Plasmodium falciparum Succinate dehydrogenase [ubiquinone] iron-sulfur subunit, mitochondrial (PF3D7_1212800)

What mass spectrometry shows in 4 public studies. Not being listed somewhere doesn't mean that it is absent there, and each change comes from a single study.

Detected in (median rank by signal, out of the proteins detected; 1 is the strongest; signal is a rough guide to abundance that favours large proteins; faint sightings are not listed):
• stage V gametocytes [#820 of 2300 (1 study)]
• gametocytes [#1600 of 4300 (1 study)]
• cultured cells [#1700 of 3900 (2 studies, 1200 to 2200)]
• cultured cells (Plasmodium falciparum with Homo sapiens) [#1700 of 2500 (1 study)]

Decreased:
• Plasmodium falciparum gametocytes in cultured human red blood cells | GD1 knockout vs wild type, day 5 | 1.5× (n=5)